C4B63_7g313 – Putative amidinotransferase, Trypanosoma cruzi

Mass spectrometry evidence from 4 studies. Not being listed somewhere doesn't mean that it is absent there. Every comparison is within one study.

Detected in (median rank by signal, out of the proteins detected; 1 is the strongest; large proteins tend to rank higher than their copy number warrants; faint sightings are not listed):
  trypomastigotes	no. 20 of 2300 (1 study)
  cultured cells (Trypanosoma cruzi with Rattus norvegicus)	no. 100 of 3100 (1 study)
  cultured cells	no. 180 of 3200 (1 study)

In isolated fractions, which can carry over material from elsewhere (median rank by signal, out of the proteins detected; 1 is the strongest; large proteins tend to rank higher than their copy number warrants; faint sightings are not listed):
  cultured cells, soluble fraction	no. 170 of 2000 (1 study)

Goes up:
  metacyclic trypomastigotes vs epimastigotes — Trypanosoma cruzi Sylvio X10 metacyclic trypomastigotes purified from culture vs Trypanosoma cruzi Sylvio X10 epimastigotes from axenic culture — 1.4x (n=4)
  amastigotes vs epimastigotes — Trypanosoma cruzi Sylvio X10 amastigotes purified from infected H9-C2 cardiomyocyte cultures vs Trypanosoma cruzi Sylvio X10 epimastigotes from axenic culture — 1.5x (n=4)

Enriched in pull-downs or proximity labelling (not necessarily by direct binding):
  anti-eIF4E4 IP vs control IgG IP, nutritional stress — immunoprecipitates from Trypanosoma cruzi Dm28c epimastigote lysates — 2.7x (n=2)